# arg7 (Argininosuccinate lyase), Schizosaccharomyces pombe [P40369]

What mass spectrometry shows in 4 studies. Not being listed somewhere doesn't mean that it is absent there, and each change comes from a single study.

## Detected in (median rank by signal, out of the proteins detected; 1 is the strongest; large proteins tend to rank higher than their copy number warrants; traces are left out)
- cultured cells  #1000 of 2400 (3 studies, 1000 to 1500)

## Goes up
- phosphate-free medium for 4 h vs before starvation — Schizosaccharomyces pombe whole-cell lysates — 2.2x
- phosphate-free medium for 8 h vs before starvation — Schizosaccharomyces pombe whole-cell lysates — 2x
- phosphate-free medium for 12 h vs before starvation — Schizosaccharomyces pombe whole-cell lysates — 2x
- phosphate-free medium for 24 h vs before starvation — Schizosaccharomyces pombe whole-cell lysates — 1.5x